== TG 14:0_16:1_18:1 ==

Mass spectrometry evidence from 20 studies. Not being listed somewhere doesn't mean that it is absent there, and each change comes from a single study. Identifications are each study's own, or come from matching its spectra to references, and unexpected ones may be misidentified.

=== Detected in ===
* liver (Mus musculus) | 3 studies
* Angus cells (Canis lupus familiaris) | 1 study
* C2 cells (Canis lupus familiaris) | 1 study
* CMT27 cells (Canis lupus familiaris) | 1 study
* D17 cells (Canis lupus familiaris) | 1 study
* Jones cells (Canis lupus familiaris) | 1 study
* Moresco cells (Canis lupus familiaris) | 1 study
* OSA8 cells (Canis lupus familiaris) | 1 study
* Tyler1 cells (Canis lupus familiaris) | 1 study
* Tyler2 cells (Canis lupus familiaris) | 1 study
* head (Drosophila melanogaster) | 1 study
* HEK293 cells (Homo sapiens) | 1 study
* dedifferentiated liposarcoma cells (Homo sapiens) | 1 study
* HCT116 spheroids (Homo sapiens) | 1 study
* HT-29 spheroids (Homo sapiens) | 1 study
* blood plasma (Homo sapiens) | 1 study
* MIA PaCa-2 cells (Homo sapiens) | 1 study
* PANC-1 cells (Homo sapiens) | 1 study
* Hep3B cells (Homo sapiens) | 1 study
* brain (Mesocricetus auratus) | 1 study
* C2C12 cells (Mus musculus) | 1 study
* ear skin (Mus musculus) | 1 study
* eye (Mus musculus) | 1 study
* heart (Mus musculus) | 1 study
* blood plasma (Mus musculus) | 1 study
* blood serum (Mus musculus) | 1 study
* adipose tissue (Mus musculus) | 1 study
* inguinal adipose tissue (Mus musculus) | 1 study
* perigonadal adipose tissue (Mus musculus) | 1 study
* bone marrow myeloid cells (Mus musculus) | 1 study
* liver tumor (Mus musculus) | 1 study
* CD8+ T cells (Mus musculus) | 1 study
* mPDAC1 cells (Mus musculus) | 1 study
* pancreatic tumor cancer cells (Mus musculus) | 1 study
* pancreatic cancer cells (Mus musculus) | 1 study
* brain (Mus musculus) | 1 study

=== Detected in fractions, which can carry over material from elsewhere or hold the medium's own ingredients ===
* blood plasma, lipoprotein fractions (Mus musculus) | 1 study

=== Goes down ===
* lipid-depleted vs lipid-replete serum, in TIFM — KrasG12D; Trp53-null mouse pancreatic ductal adenocarcinoma cells (mPDAC1) cultured in TIFM — 1.9-fold (n=3)